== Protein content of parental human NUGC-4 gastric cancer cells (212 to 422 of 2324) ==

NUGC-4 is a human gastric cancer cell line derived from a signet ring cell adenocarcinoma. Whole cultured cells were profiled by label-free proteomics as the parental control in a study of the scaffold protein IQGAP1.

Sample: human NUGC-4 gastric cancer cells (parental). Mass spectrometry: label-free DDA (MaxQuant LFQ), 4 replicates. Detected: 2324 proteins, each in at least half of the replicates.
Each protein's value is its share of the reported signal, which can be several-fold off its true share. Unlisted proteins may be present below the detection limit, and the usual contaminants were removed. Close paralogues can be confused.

gene	protein id	protein	abundance (%)	seen in
HEXB	P07686	Beta-hexosaminidase subunit beta	0.089	4/4
RPS3A	P61247	Small ribosomal subunit protein eS1	0.088	4/4
NDUFS1	P28331	NADH-ubiquinone oxidoreductase 75 kDa subunit, mitochondrial	0.087	4/4
RPL27A	P46776	Large ribosomal subunit protein uL15	0.087	4/4
ETFB	P38117	Electron transfer flavoprotein subunit beta	0.086	4/4
RAB2A	P61019	Ras-related protein Rab-2A	0.086	4/4
SDHA	P31040	Succinate dehydrogenase [ubiquinone] flavoprotein subunit, mitochondrial	0.086	4/4
RPL35	P42766	Large ribosomal subunit protein uL29	0.085	4/4
SFXN1	Q9H9B4	Sideroflexin-1	0.085	4/4
DLD	P09622	Dihydrolipoyl dehydrogenase, mitochondrial	0.084	4/4
JUP	P14923	Junction plakoglobin	0.084	4/4
GPD2	P43304	Glycerol-3-phosphate dehydrogenase, mitochondrial	0.084	4/4
UGGT1	Q9NYU2	UDP-glucose:glycoprotein glucosyltransferase 1	0.083	4/4
MYH14	Q7Z406	Myosin-14	0.083	4/4
CKAP4	Q07065	Cytoskeleton-associated protein 4	0.083	4/4
ACTN4	O43707	Alpha-actinin-4	0.082	4/4
ALDH2	P05091	Aldehyde dehydrogenase, mitochondrial	0.081	4/4
RPL13A	P40429	Large ribosomal subunit protein uL13	0.081	4/4
ATP5MF	P56134	ATP synthase F(0) complex subunit f, mitochondrial	0.08	4/4
CKMT1A	P12532	Creatine kinase U-type, mitochondrial	0.08	4/4
SOD2	P04179	Superoxide dismutase [Mn], mitochondrial	0.08	4/4
THEM6	Q8WUY1	Protein THEM6	0.079	4/4
RPL23A	P62750	Large ribosomal subunit protein uL23	0.079	4/4
ATP5MK	Q96IX5	ATP synthase F(0) complex subunit k, mitochondrial	0.079	4/4
TMX1	Q9H3N1	Thioredoxin-related transmembrane protein 1	0.078	4/4
MYO1C	O00159	Unconventional myosin-Ic	0.078	4/4
AGPS	O00116	Alkyldihydroxyacetonephosphate synthase, peroxisomal	0.078	4/4
ACO2	Q99798	Aconitate hydratase, mitochondrial	0.078	4/4
HACD3	Q9P035	Very-long-chain (3R)-3-hydroxyacyl-CoA dehydratase 3	0.078	4/4
FAR1	Q8WVX9	Fatty acyl-CoA reductase 1	0.077	4/4
VAPB	O95292	Vesicle-associated membrane protein-associated protein B/C	0.076	4/4
RPL11	P62913	Large ribosomal subunit protein uL5	0.076	4/4
NSF	P46459	Vesicle-fusing ATPase	0.075	4/4
CCT3	P49368	T-complex protein 1 subunit gamma	0.075	4/4
NCLN	Q969V3	BOS complex subunit NCLN	0.075	4/4
ATP5ME	P56385	ATP synthase F(0) complex subunit e, mitochondrial	0.075	4/4
EIF4G1	Q04637	Eukaryotic translation initiation factor 4 gamma 1	0.075	4/4
CLINT1	Q14677	Clathrin interactor 1	0.074	4/4
STT3B	Q8TCJ2	Dolichyl-diphosphooligosaccharide--protein glycosyltransferase subunit STT3B	0.074	4/4
LDHB	P07195	L-lactate dehydrogenase B chain	0.074	4/4
CHCHD3	Q9NX63	MICOS complex subunit MIC19	0.074	4/4
LAD1	O00515	Ladinin-1	0.073	4/4
PCBP1	Q15365	Poly(rC)-binding protein 1	0.073	4/4
STIP1	P31948	Stress-induced-phosphoprotein 1	0.073	4/4
CCT6A	P40227	T-complex protein 1 subunit zeta	0.073	4/4
COPB1	P53618	Coatomer subunit beta	0.072	4/4
RTN4	Q9NQC3	Reticulon-4	0.072	4/4
CTNND1	O60716	Catenin delta-1	0.072	4/4
UFL1	O94874	E3 UFM1-protein ligase 1	0.072	4/4
TOMM40	O96008	Mitochondrial import receptor subunit TOM40 homolog	0.072	4/4
MLEC	Q14165	Malectin	0.071	4/4
POR	P16435	NADPH--cytochrome P450 reductase	0.071	4/4
MTHFD1	P11586	C-1-tetrahydrofolate synthase, cytoplasmic	0.071	4/4
MCCC2	Q9HCC0	Methylcrotonoyl-CoA carboxylase beta chain, mitochondrial	0.071	4/4
SUMF2	Q8NBJ7	Inactive C-alpha-formylglycine-generating enzyme 2	0.071	4/4
HADH	Q16836	Hydroxyacyl-coenzyme A dehydrogenase, mitochondrial	0.071	4/4
RPS4X	P62701	Small ribosomal subunit protein eS4, X isoform	0.07	4/4
EPS8L2	Q9H6S3	Epidermal growth factor receptor kinase substrate 8-like protein 2	0.07	4/4
CTTN	Q14247	Src substrate cortactin	0.07	4/4
MSN	P26038	Moesin	0.07	4/4
PPA2	Q9H2U2	Inorganic pyrophosphatase 2, mitochondrial	0.07	4/4
TMEM33	P57088	Transmembrane protein 33	0.069	4/4
TMED4	Q7Z7H5	Transmembrane emp24 domain-containing protein 4	0.069	4/4
AFG3L2	Q9Y4W6	Mitochondrial inner membrane m-AAA protease component AFG3L2	0.069	4/4
CCT7	Q99832	T-complex protein 1 subunit eta	0.069	4/4
TM9SF3	Q9HD45	Transmembrane 9 superfamily member 3	0.069	4/4
PABPC1	P11940	Polyadenylate-binding protein 1	0.068	4/4
ACSM3	Q53FZ2	Acyl-coenzyme A synthetase ACSM3, mitochondrial	0.068	4/4
RPL9	P32969	Large ribosomal subunit protein uL6	0.068	4/4
ATP5PD	O75947	ATP synthase peripheral stalk subunit d, mitochondrial	0.068	4/4
RDH11	Q8TC12	Retinol dehydrogenase 11	0.068	4/4
DSP	P15924	Desmoplakin	0.068	4/4
HKDC1	Q2TB90	Hexokinase HKDC1	0.067	4/4
CES2	O00748	Cocaine esterase	0.067	4/4
CTNNA1	P35221	Catenin alpha-1	0.067	4/4
SSBP1	Q04837	Single-stranded DNA-binding protein, mitochondrial	0.067	4/4
HTATIP2	Q9BUP3	Protein HTATIP2	0.067	4/4
NCL	P19338	Nucleolin	0.066	4/4
RPS9	P46781	Small ribosomal subunit protein uS4	0.066	4/4
SEC61A1	P61619	Protein transport protein Sec61 subunit alpha isoform 1	0.066	4/4
CYB5R3	P00387	NADH-cytochrome b5 reductase 3	0.066	4/4
ACBD5	Q5T8D3	Acyl-CoA-binding domain-containing protein 5	0.066	4/4
NDUFS2	O75306	NADH dehydrogenase [ubiquinone] iron-sulfur protein 2, mitochondrial	0.066	4/4
RPL38	P63173	Large ribosomal subunit protein eL38	0.066	4/4
ECHS1	P30084	Enoyl-CoA hydratase, mitochondrial	0.066	4/4
MT-CO2	P00403	Cytochrome c oxidase subunit 2	0.066	4/4
NDUFB10	O96000	NADH dehydrogenase [ubiquinone] 1 beta subcomplex subunit 10	0.066	4/4
COPG1	Q9Y678	Coatomer subunit gamma-1	0.066	4/4
MOGS	Q13724	Mannosyl-oligosaccharide glucosidase	0.065	4/4
RAC1	P63000	Ras-related C3 botulinum toxin substrate 1	0.065	4/4
HM13	Q8TCT9	Signal peptide peptidase	0.065	4/4
DHCR7	Q9UBM7	7-dehydrocholesterol reductase	0.065	4/4
EPS8	Q12929	Epidermal growth factor receptor kinase substrate 8	0.065	4/4
PTGES2	Q9H7Z7	Prostaglandin E synthase 2	0.065	4/4
ERO1A	Q96HE7	ERO1-like protein alpha	0.064	4/4
SLC12A2	P55011	Solute carrier family 12 member 2	0.064	4/4
NDUFA9	Q16795	NADH dehydrogenase [ubiquinone] 1 alpha subcomplex subunit 9, mitochondrial	0.064	4/4
VCP	P55072	Transitional endoplasmic reticulum ATPase	0.064	4/4
RPS19	P39019	Small ribosomal subunit protein eS19	0.064	4/4
RER1	O15258	Protein RER1	0.064	4/4
ATP5MG	O75964	ATP synthase F(0) complex subunit g, mitochondrial	0.064	4/4
GOLGB1	Q14789	Golgin subfamily B member 1	0.064	4/4
COX5B	P10606	Cytochrome c oxidase subunit 5B, mitochondrial	0.063	4/4
TAGLN2	P37802	Transgelin-2	0.063	4/4
SLC25A11	Q02978	Mitochondrial 2-oxoglutarate/malate carrier protein	0.062	4/4
SLIRP	Q9GZT3	SRA stem-loop-interacting RNA-binding protein, mitochondrial	0.062	4/4
SSR4	P51571	Translocon-associated protein subunit delta	0.062	4/4
RPS11	P62280	Small ribosomal subunit protein uS17	0.062	4/4
SQSTM1	Q13501	Sequestosome-1	0.062	4/4
RPS14	P62263	Small ribosomal subunit protein uS11	0.062	4/4
RPL21	P46778	Large ribosomal subunit protein eL21	0.061	4/4
TECR	Q9NZ01	Very-long-chain enoyl-CoA reductase	0.061	4/4
EEF1B2	P24534	Elongation factor 1-beta	0.061	4/4
MUC1	P15941	Mucin-1	0.061	4/4
MAN2A1	Q16706	Alpha-mannosidase 2	0.061	4/4
RPL24	P83731	Large ribosomal subunit protein eL24	0.06	4/4
HSD17B11	Q8NBQ5	Estradiol 17-beta-dehydrogenase 11	0.06	4/4
ALCAM	Q13740	CD166 antigen	0.06	4/4
DHCR24	Q15392	Delta(24)-sterol reductase	0.06	4/4
RPS13	P62277	Small ribosomal subunit protein uS15	0.06	4/4
SUCLG2	Q96I99	Succinate--CoA ligase [GDP-forming] subunit beta, mitochondrial	0.06	4/4
RPL5	P46777	Large ribosomal subunit protein uL18	0.06	4/4
PCBP2	Q15366	Poly(rC)-binding protein 2	0.059	4/4
HNRNPA2B1	P22626	Heterogeneous nuclear ribonucleoproteins A2/B1	0.059	4/4
APMAP	Q9HDC9	Adipocyte plasma membrane-associated protein	0.059	4/4
PYGB	P11216	Glycogen phosphorylase, brain form	0.059	4/4
FAF2	Q96CS3	FAS-associated factor 2	0.058	4/4
RPS2	P15880	Small ribosomal subunit protein uS5	0.058	4/4
ECI1	P42126	Enoyl-CoA delta isomerase 1, mitochondrial	0.058	4/4
RPL32	P62910	Large ribosomal subunit protein eL32	0.058	4/4
SRPRA	P08240	Signal recognition particle receptor subunit alpha	0.058	4/4
RPS8	P62241	Small ribosomal subunit protein eS8	0.058	4/4
H1-2	P16403	Histone H1.2	0.058	4/4
RPLP2	P05387	Large ribosomal subunit protein P2	0.057	4/4
COX7A2	P14406	Cytochrome c oxidase subunit 7A2, mitochondrial	0.057	4/4
GNB1	P62873	Guanine nucleotide-binding protein G(I)/G(S)/G(T) subunit beta-1	0.057	4/4
HMGB2	P26583	High mobility group protein B2	0.057	4/4
NDUFA4	O00483	Cytochrome c oxidase subunit NDUFA4	0.057	4/4
RPS5	P46782	Small ribosomal subunit protein uS7	0.056	4/4
COX6C	P09669	Cytochrome c oxidase subunit 6C	0.056	4/4
CCT8	P50990	T-complex protein 1 subunit theta	0.056	4/4
NQO1	P15559	NAD(P)H dehydrogenase [quinone] 1	0.056	4/4
LMAN2	Q12907	Vesicular integral-membrane protein VIP36	0.056	4/4
MVP	Q14764	Major vault protein	0.056	4/4
ZMPSTE24	O75844	CAAX prenyl protease 1 homolog	0.056	4/4
ACSL1	P33121	Long-chain-fatty-acid--CoA ligase 1	0.056	4/4
RPS16	P62249	Small ribosomal subunit protein uS9	0.055	4/4
SPTLC1	O15269	Serine palmitoyltransferase 1	0.055	4/4
C1QBP	Q07021	Complement component 1 Q subcomponent-binding protein, mitochondrial	0.055	4/4
RPL30	P62888	Large ribosomal subunit protein eL30	0.055	4/4
TMEM214	Q6NUQ4	Transmembrane protein 214	0.055	4/4
ALDH3A1	P30838	Aldehyde dehydrogenase, dimeric NADP-preferring	0.054	4/4
ATP11A	P98196	Phospholipid-transporting ATPase IH	0.054	3/4
SYNCRIP	O60506	Heterogeneous nuclear ribonucleoprotein Q	0.054	4/4
AIFM1	O95831	Apoptosis-inducing factor 1, mitochondrial	0.054	4/4
TJP2	Q9UDY2	Tight junction protein 2	0.053	4/4
SDHB	P21912	Succinate dehydrogenase [ubiquinone] iron-sulfur subunit, mitochondrial	0.053	4/4
ARF1/ARF3	P84077	ADP-ribosylation factor 1	0.053	4/4
PRKDC	P78527	DNA-dependent protein kinase catalytic subunit	0.053	4/4
OCIAD2	Q56VL3	OCIA domain-containing protein 2	0.053	4/4
MYL6	P60660	Myosin light polypeptide 6	0.053	4/4
ETFA	P13804	Electron transfer flavoprotein subunit alpha, mitochondrial	0.053	4/4
CAP1	Q01518	Adenylyl cyclase-associated protein 1	0.053	4/4
EPRS1	P07814	Bifunctional glutamate/proline--tRNA ligase	0.053	4/4
YBX1	P67809	Y-box-binding protein 1	0.053	4/4
RETSAT	Q6NUM9	All-trans-retinol 13,14-reductase	0.053	4/4
TICAM2/TMED7	Q86XR7	TIR domain-containing adapter molecule 2	0.053	4/4
TUBB	P07437	Tubulin beta chain	0.053	4/4
HMGA1	P17096	High mobility group protein HMG-I/HMG-Y	0.053	4/4
LONP1	P36776	Lon protease homolog, mitochondrial	0.052	4/4
ALDH18A1	P54886	Delta-1-pyrroline-5-carboxylate synthase	0.052	4/4
TBL2	Q9Y4P3	Transducin beta-like protein 2	0.052	4/4
HSPA6/HSPA7	P17066	Heat shock 70 kDa protein 6	0.052	4/4
RPS6	P62753	Small ribosomal subunit protein eS6	0.051	4/4
PGAM5	Q96HS1	Serine/threonine-protein phosphatase PGAM5, mitochondrial	0.051	4/4
SLC27A2	O14975	Long-chain fatty acid transport protein 2	0.051	4/4
RPL23	P62829	Large ribosomal subunit protein uL14	0.051	4/4
HNRNPU	Q00839	Heterogeneous nuclear ribonucleoprotein U	0.05	4/4
PFN1	P07737	Profilin-1	0.05	4/4
LIMA1	Q9UHB6	LIM domain and actin-binding protein 1	0.049	4/4
PEBP1	P30086	Phosphatidylethanolamine-binding protein 1	0.049	4/4
RPS12	P25398	Small ribosomal subunit protein eS12	0.049	4/4
FKBP2	P26885	Peptidyl-prolyl cis-trans isomerase FKBP2	0.049	4/4
FDFT1	P37268	Squalene synthase	0.049	4/4
DNAJC11	Q9NVH1	DnaJ homolog subfamily C member 11	0.049	4/4
ERMP1	Q7Z2K6	Endoplasmic reticulum metallopeptidase 1	0.049	4/4
RPL18A	Q02543	Large ribosomal subunit protein eL20	0.048	4/4
UGDH	O60701	UDP-glucose 6-dehydrogenase	0.048	4/4
TPM3	P06753	Tropomyosin alpha-3 chain	0.048	4/4
SLC27A4	Q6P1M0	Long-chain fatty acid transport protein 4	0.048	4/4
ACTR3	P61158	Actin-related protein 3	0.048	4/4
PDLIM5	Q96HC4	PDZ and LIM domain protein 5	0.048	4/4
DNAH8	Q96JB1	Dynein axonemal heavy chain 8	0.048	4/4
APEX1	P27695	DNA repair nuclease/redox regulator APEX1	0.048	4/4
NDUFS3	O75489	NADH dehydrogenase [ubiquinone] iron-sulfur protein 3, mitochondrial	0.048	4/4
NPM1	P06748	Nucleophosmin	0.047	4/4
ANXA11	P50995	Annexin A11	0.047	4/4
OGDH	Q02218	2-oxoglutarate dehydrogenase complex component E1	0.047	4/4
LAMTOR1	Q6IAA8	Ragulator complex protein LAMTOR1	0.047	4/4
PRDX3	P30048	Thioredoxin-dependent peroxide reductase, mitochondrial	0.047	4/4
PEX11B	O96011	Peroxisomal membrane protein 11B	0.046	4/4
KPNB1	Q14974	Importin subunit beta-1	0.046	4/4
RPSA	P08865	Small ribosomal subunit protein uS2	0.046	4/4
NIBAN2	Q96TA1	Protein Niban 2	0.046	4/4
PRODH	O43272	Proline dehydrogenase 1, mitochondrial	0.046	4/4
PAICS	P22234	Bifunctional phosphoribosylaminoimidazole carboxylase/phosphoribosylaminoimidazole succinocarboxamide synthetase	0.046	4/4
MUC13	Q9H3R2	Mucin-13	0.046	4/4
ATP2B1	P20020	Plasma membrane calcium-transporting ATPase 1	0.045	4/4
DDRGK1	Q96HY6	DDRGK domain-containing protein 1	0.045	4/4
CNP	P09543	2',3'-cyclic-nucleotide 3'-phosphodiesterase	0.045	4/4
CLIC1	O00299	Chloride intracellular channel protein 1	0.045	4/4